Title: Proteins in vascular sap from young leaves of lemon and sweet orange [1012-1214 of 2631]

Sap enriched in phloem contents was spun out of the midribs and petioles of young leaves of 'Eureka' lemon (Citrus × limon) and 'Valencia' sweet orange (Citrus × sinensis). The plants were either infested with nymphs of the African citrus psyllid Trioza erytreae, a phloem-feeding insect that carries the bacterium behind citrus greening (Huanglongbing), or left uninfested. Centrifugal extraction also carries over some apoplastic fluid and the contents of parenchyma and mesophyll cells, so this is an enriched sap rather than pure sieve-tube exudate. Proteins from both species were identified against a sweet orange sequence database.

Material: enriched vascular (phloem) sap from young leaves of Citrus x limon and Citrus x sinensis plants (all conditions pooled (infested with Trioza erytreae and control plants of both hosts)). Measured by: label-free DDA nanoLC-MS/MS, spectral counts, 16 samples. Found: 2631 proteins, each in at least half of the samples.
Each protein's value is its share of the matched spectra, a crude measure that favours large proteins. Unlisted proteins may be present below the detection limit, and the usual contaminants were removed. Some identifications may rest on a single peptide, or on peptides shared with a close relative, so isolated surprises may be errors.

1012. ATP-grasp domain-containing protein (CISIN_1g010048mg)	0.022%
1013. PKS_ER domain-containing protein (CISIN_1g014395mg)	0.022%
1014. GP-PDE domain-containing protein (CISIN_1g016353mg)	0.022%
1015. S12 (CISIN_1g032641mg)	0.022%
1016. Cysteine proteinase (CISIN_1g017548mg)	0.022%
1017. V-type proton ATPase subunit C (CISIN_1g017251mg)	0.022%
1018. Lipase_3 domain-containing protein (CISIN_1g046292mg)	0.022%
1019. Subtilisin-like protease SBT4.14 (CISIN_1g004503mg)	0.022%
1020. glutathione transferase (CISIN_1g027333mg)	0.022%
1021. NTF2 domain-containing protein (CISIN_1g012356mg)	0.022%
1022. Glyco_hydro_38C domain-containing protein (CISIN_1g0115472mg)	0.021%
1023. NTF2 domain-containing protein (CISIN_1g033259mg)	0.021%
1024. GrpE protein homolog (CISIN_1g019043mg)	0.021%
1025. Uncharacterized protein (CISIN_1g020791mg)	0.021%
1026. C3HC-type domain-containing protein (CISIN_1g046458mg)	0.021%
1027. EF-hand domain-containing protein (CISIN_1g009229mg)	0.021%
1028. Protein transport protein SEC23 (CISIN_1g004199mg)	0.021%
1029. Bifunctional dihydrofolate reductase-thymidylate synthase (CISIN_1g009747mg)	0.021%
1030. Glycosyl transferase family 3 domain-containing protein (CISIN_1g007779mg)	0.021%
1031. Proteasome subunit alpha type (CISIN_1g025892mg)	0.021%
1032. HATPase_c domain-containing protein (CISIN_1g003713mg)	0.021%
1033. Barwin domain-containing protein (CISIN_1g032285mg)	0.021%
1034. 4-hydroxy-3-methylbut-2-enyl diphosphate reductase (CISIN_1g016939mg)	0.021%
1035. Tubulin alpha chain (CISIN_1g013037mg)	0.021%
1036. SUMO-activating enzyme subunit (CISIN_1g006294mg)	0.021%
1037. protein disulfide-isomerase (CISIN_1g014216mg)	0.021%
1038. WD_REPEATS_REGION domain-containing protein (CISIN_1g019384mg)	0.021%
1039. Lipoyl-binding domain-containing protein (CISIN_1g036766mg)	0.021%
1040. Uncharacterized protein (CISIN_1g0004122mg)	0.021%
1041. S-methyl-5-thioribose kinase (CISIN_1g045250mg)	0.021%
1042. Sod_Fe_C domain-containing protein (CISIN_1g032513mg)	0.021%
1043. Acyl-CoA-binding domain-containing protein (CISIN_1g010551mg)	0.021%
1044. Mevalonate kinase (CISIN_1g045151mg)	0.021%
1045. PALP domain-containing protein (CISIN_1g019410mg)	0.021%
1046. AAI domain-containing protein (CISIN_1g029705mg)	0.021%
1047. CTLH domain-containing protein (CISIN_1g001163mg)	0.021%
1048. tRNA-synt_1e domain-containing protein (CISIN_1g0093292mg)	0.021%
1049. Glycoside hydrolase family 3 C-terminal domain-containing protein (CISIN_1g0041901mg)	0.021%
1050. Heparanase-like protein 1 (CISIN_1g008834mg)	0.021%
1051. protein disulfide-isomerase (CISIN_1g018270mg)	0.021%
1052. RRM domain-containing protein (CISIN_1g020607mg)	0.021%
1053. Fn3_like domain-containing protein (CISIN_1g0062242mg)	0.021%
1054. phosphoenolpyruvate carboxylase (CISIN_1g001537mg)	0.021%
1055. AB hydrolase-1 domain-containing protein (CISIN_1g021158mg)	0.021%
1056. AAA+ ATPase domain-containing protein (CISIN_1g025979mg)	0.021%
1057. eRF1_1 domain-containing protein (CISIN_1g013725mg)	0.021%
1058. X8 domain-containing protein (CISIN_1g010394mg)	0.021%
1059. PA domain-containing protein (CISIN_1g006786mg)	0.021%
1060. Sorbitol dehydrogenase (CISIN_1g048013mg)	0.021%
1061. CN hydrolase domain-containing protein (CISIN_1g041243mg)	0.02%
1062. Pectin acetylesterase (CISIN_1g015955mg)	0.02%
1063. Peroxiredoxin (CISIN_1g0242012mg)	0.02%
1064. L-ascorbate oxidase (CISIN_1g0092422mg)	0.02%
1065. Abhydrolase_3 domain-containing protein (CISIN_1g019460mg)	0.02%
1066. Strictosidine synthase conserved region domain-containing protein (CISIN_1g034018mg)	0.02%
1067. DNA repair RAD52-like protein 2, chloroplastic (CISIN_1g028375mg)	0.02%
1068. MitMem_reg domain-containing protein (CISIN_1g032384mg)	0.02%
1069. 60S ribosomal protein L38 (CISIN_1g0352561mg)	0.02%
1070. PRISE-like Rossmann-fold domain-containing protein (CISIN_1g045430mg)	0.02%
1071. Acyl-CoA-binding domain-containing protein (CISIN_1g0066452mg)	0.02%
1072. Lipase_GDSL domain-containing protein (CISIN_1g016679mg)	0.02%
1073. Beta-glucosidase (CISIN_1g0132982mg)	0.02%
1074. Uncharacterized protein (CISIN_1g020289mg)	0.02%
1075. DUF7705 domain-containing protein (CISIN_1g009798mg)	0.02%
1076. Importin N-terminal domain-containing protein (CISIN_1g002596mg)	0.02%
1077. MaoC-like domain-containing protein (CISIN_1g021623mg)	0.02%
1078. Polygalacturonase (CISIN_1g0134022mg)	0.02%
1079. Xaa-Pro aminopeptidase P (CISIN_1g005183mg)	0.02%
1080. Aldehyde dehydrogenase domain-containing protein (CISIN_1g030638mg)	0.02%
1081. N-acyl-aliphatic-L-amino acid amidohydrolase (CISIN_1g013216mg)	0.02%
1082. Importin subunit alpha (CISIN_1g009184mg)	0.02%
1083. 16 kDa subunit of oxygen evolving system of photosystem II (CISIN_1g026780mg)	0.02%
1084. SASA domain-containing protein (CISIN_1g0416802mg)	0.02%
1085. 3Beta_HSD domain-containing protein (CISIN_1g0202661mg)	0.02%
1086. Amidohydro-rel domain-containing protein (CISIN_1g019335mg)	0.02%
1087. MPN domain-containing protein (CISIN_1g018085mg)	0.02%
1088. Aspartyl aminopeptidase (CISIN_1g0132571mg)	0.02%
1089. glutamine--tRNA ligase (CISIN_1g003751mg)	0.02%
1090. Uncharacterized protein (CISIN_1g047419mg)	0.02%
1091. X8 domain-containing protein (CISIN_1g010931mg)	0.02%
1092. Glucose-1-phosphate adenylyltransferase (CISIN_1g013483mg)	0.02%
1093. 60S acidic ribosomal protein P3 (CISIN_1g033353mg)	0.02%
1094. Miraculin-like protein 2 (CISIN_1g027419mg)	0.02%
1095. PNP_UDP_1 domain-containing protein (CISIN_1g0254131mg)	0.02%
1096. Enoyl reductase (ER) domain-containing protein (CISIN_1g043260mg)	0.019%
1097. cinnamyl-alcohol dehydrogenase (CISIN_1g0191992mg)	0.019%
1098. S-methyl-5-thioribose kinase (CISIN_1g048614mg)	0.019%
1099. Lipase_GDSL domain-containing protein (CISIN_1g016007mg)	0.019%
1100. Proteasome subunit beta (CISIN_1g028737mg)	0.019%
1101. DUF89 domain-containing protein (CISIN_1g017689mg)	0.019%
1102. ThiF domain-containing protein (CISIN_1g026893mg)	0.019%
1103. Aldo_ket_red domain-containing protein (CISIN_1g019222mg)	0.019%
1104. Ribosomal_L23eN domain-containing protein (CISIN_1g030945mg)	0.019%
1105. Endoglucanase (CISIN_1g010632mg)	0.019%
1106. Uncharacterized protein (CISIN_1g012960mg)	0.019%
1107. PKS_KS domain-containing protein (CISIN_1g008146mg)	0.019%
1108. Tubulin alpha chain (CISIN_1g0157541mg)	0.019%
1109. CN hydrolase domain-containing protein (CISIN_1g019580mg)	0.019%
1110. 40S ribosomal protein S6 (CISIN_1g025698mg)	0.019%
1111. Oxysterol-binding protein (CISIN_1g012776mg)	0.019%
1112. Nucleotide-diphospho-sugar transferase domain-containing protein (CISIN_1g025316mg)	0.019%
1113. Ribosomal protein (CISIN_1g027063mg)	0.019%
1114. Lipoyl-binding domain-containing protein (CISIN_1g012142mg)	0.019%
1115. Glyco_hydro_2_N domain-containing protein (CISIN_1g022918mg)	0.019%
1116. Subtilisin-like protease (CISIN_1g040458mg)	0.019%
1117. Tetratricopeptide SHNi-TPR domain-containing protein (CISIN_1g0116921mg)	0.019%
1118. Fructose-1,6-bisphosphatase, cytosolic (CISIN_1g0194371mg)	0.019%
1119. rhamnogalacturonan endolyase (CISIN_1g042458mg)	0.019%
1120. Ribosomal protein L15 (CISIN_1g028730mg)	0.019%
1121. Uncharacterized protein (CISIN_1g012242mg)	0.019%
1122. 2-carboxy-D-arabinitol-1-phosphatase (CISIN_1g010288mg)	0.019%
1123. NAD(P)-bd_dom domain-containing protein (CISIN_1g022914mg)	0.019%
1124. Peptidyl-prolyl cis-trans isomerase (CISIN_1g036308mg)	0.019%
1125. Tryptophan--tRNA ligase, cytoplasmic (CISIN_1g015582mg)	0.019%
1126. Lipoxygenase (CISIN_1g002672mg)	0.019%
1127. PSII_BNR domain-containing protein (CISIN_1g0363872mg)	0.019%
1128. Serine/threonine-protein phosphatase (CISIN_1g002713mg)	0.019%
1129. 3'(2'),5'-bisphosphate nucleotidase (CISIN_1g0165562mg)	0.019%
1130. Phytocyanin domain-containing protein (CISIN_1g029659mg)	0.019%
1131. Glyco_18 domain-containing protein (CISIN_1g037639mg)	0.019%
1132. Tubulin beta chain (CISIN_1g013335mg)	0.019%
1133. Inositol-1-monophosphatase (CISIN_1g017597mg)	0.018%
1134. PKS_ER domain-containing protein (CISIN_1g019049mg)	0.018%
1135. Importin N-terminal domain-containing protein (CISIN_1g0367701mg)	0.018%
1136. Phenylalanyl-tRNA synthetase domain-containing protein (CISIN_1g018851mg)	0.018%
1137. Superoxide dismutase copper/zinc binding domain-containing protein (CISIN_1g0343182mg)	0.018%
1138. Uncharacterized protein (CISIN_1g008242mg)	0.018%
1139. GST C-terminal domain-containing protein (CISIN_1g0196391mg)	0.018%
1140. DUF1338 domain-containing protein (CISIN_1g016038mg)	0.018%
1141. Glutaredoxin domain-containing protein (CISIN_1g0339621mg)	0.018%
1142. inorganic diphosphatase (CISIN_1g028755mg)	0.018%
1143. NTP_transferase domain-containing protein (CISIN_1g015713mg)	0.018%
1144. Carboxypeptidase (CISIN_1g0418332mg)	0.018%
1145. Uncharacterized protein (CISIN_1g023030mg)	0.018%
1146. Glutamine amidotransferase type-1 domain-containing protein (CISIN_1g039151mg)	0.018%
1147. SEC7 domain-containing protein (CISIN_1g0002572mg)	0.018%
1148. Fe2OG dioxygenase domain-containing protein (CISIN_1g020953mg)	0.018%
1149. Glutamine-dependent NAD(+) synthetase (CISIN_1g004727mg)	0.018%
1150. Importin subunit alpha (CISIN_1g009544mg)	0.018%
1151. Phytocyanin domain-containing protein (CISIN_1g0308111mg)	0.018%
1152. DUF4005 domain-containing protein (CISIN_1g042390mg)	0.018%
1153. PKS_ER domain-containing protein (CISIN_1g017064mg)	0.018%
1154. Nudix hydrolase domain-containing protein (CISIN_1g022053mg)	0.018%
1155. AAA domain-containing protein (CISIN_1g022768mg)	0.018%
1156. Amidohydro-rel domain-containing protein (CISIN_1g0092821mg)	0.018%
1157. Lactamase_B domain-containing protein (CISIN_1g0276992mg)	0.018%
1158. XendoU domain-containing protein (CISIN_1g045723mg)	0.018%
1159. Peptidase C14 caspase domain-containing protein (CISIN_1g041177mg)	0.018%
1160. Clathrin light chain (CISIN_1g015863mg)	0.017%
1161. Beta-glucosidase (CISIN_1g009780mg)	0.017%
1162. Acetolactate synthase (CISIN_1g048725mg)	0.017%
1163. Glycosyltransferase (CISIN_1g043859mg)	0.017%
1164. Glycosyltransferase (CISIN_1g046339mg)	0.017%
1165. Aldo_ket_red domain-containing protein (CISIN_1g018998mg)	0.017%
1166. Glutamate synthase domain-containing protein (CISIN_1g0004611mg)	0.017%
1167. Glutamyl-tRNA(Gln) amidotransferase subunit A, chloroplastic/mitochondrial (GATA)	0.017%
1168. Glycine cleavage system H protein (CISIN_1g031294mg)	0.017%
1169. WEB family protein (CISIN_1g042557mg)	0.017%
1170. Citrate synthase (CISIN_1g010304mg)	0.017%
1171. AAA+ ATPase domain-containing protein (CISIN_1g030674mg)	0.017%
1172. ATP-dependent RNA helicase (CISIN_1g0107621mg)	0.017%
1173. RanBD1 domain-containing protein (CISIN_1g027070mg)	0.017%
1174. Importin N-terminal domain-containing protein (CISIN_1g001585mg)	0.017%
1175. Aldedh domain-containing protein (CISIN_1g0094071mg)	0.017%
1176. Carboxypeptidase (CISIN_1g038976mg)	0.017%
1177. DUF6817 domain-containing protein (CISIN_1g015869mg)	0.017%
1178. Peroxidase (CISIN_1g020149mg)	0.017%
1179. Apple domain-containing protein (CISIN_1g0184022mg)	0.017%
1180. S-adenosylmethionine synthase (CISIN_1g045474mg)	0.017%
1181. Phosphatidylinositol-specific phospholipase C X domain-containing protein (CISIN_1g015707mg)	0.017%
1182. MPN domain-containing protein (CISIN_1g036425mg)	0.017%
1183. FAS1 domain-containing protein (CISIN_1g024965mg)	0.017%
1184. Aspergillus nuclease S1 (CISIN_1g022813mg)	0.017%
1185. Selenoprotein O (CISIN_1g006475mg)	0.017%
1186. O-methyltransferase domain-containing protein (CISIN_1g041256mg)	0.017%
1187. 3-oxoacyl-[acyl-carrier-protein] reductase (CISIN_1g024338mg)	0.017%
1188. beta-galactosidase (CISIN_1g0063012mg)	0.017%
1189. Ribosomal protein L32e (CISIN_1g032796mg)	0.017%
1190. Uncharacterized protein (CISIN_1g031873mg)	0.017%
1191. HGTP_anticodon domain-containing protein (CISIN_1g042110mg)	0.017%
1192. MHD domain-containing protein (CISIN_1g013029mg)	0.017%
1193. Ferritin (CISIN_1g0217032mg)	0.017%
1194. W2 domain-containing protein (CISIN_1g01470512mg)	0.017%
1195. GST C-terminal domain-containing protein (CISIN_1g045074mg)	0.017%
1196. Aldedh domain-containing protein (CISIN_1g0095161mg)	0.017%
1197. Amino_oxidase domain-containing protein (CISIN_1g041732mg)	0.017%
1198. MHD domain-containing protein (CISIN_1g044308mg)	0.017%
1199. Aldo_ket_red domain-containing protein (CISIN_1g020373mg)	0.017%
1200. Usp domain-containing protein (CISIN_1g0258351mg)	0.017%
1201. Fn3_like domain-containing protein (CISIN_1g003606mg)	0.017%
1202. UBX domain-containing protein (CISIN_1g022009mg)	0.016%
1203. Uncharacterized protein (CISIN_1g0092482mg)	0.016%
1204. Hat1_N domain-containing protein (CISIN_1g012332mg)	0.016%
1205. DUF4057 domain-containing protein (CISIN_1g022179mg)	0.016%
1206. Phytocyanin domain-containing protein (CISIN_1g025390mg)	0.016%
1207. AMP-binding domain-containing protein (CISIN_1g0137801mg)	0.016%
1208. Thioredoxin domain-containing protein (CISIN_1g0092242mg)	0.016%
1209. tyrosine--tRNA ligase (CISIN_1g047474mg)	0.016%
1210. Expansin-like EG45 domain-containing protein (CISIN_1g032956mg)	0.016%
1211. Subtilisin-like protease (CISIN_1g004261mg)	0.016%
1212. Methyltransf_2 domain-containing protein (CISIN_1g042267mg)	0.016%
1213. (21S)-21-acetoxyl-apo-melianone synthase SDR (CISIN_1g046809mg)	0.016%
1214. Alpha-L-arabinofuranosidase 1 catalytic domain-containing protein (CISIN_1g045216mg)	0.016%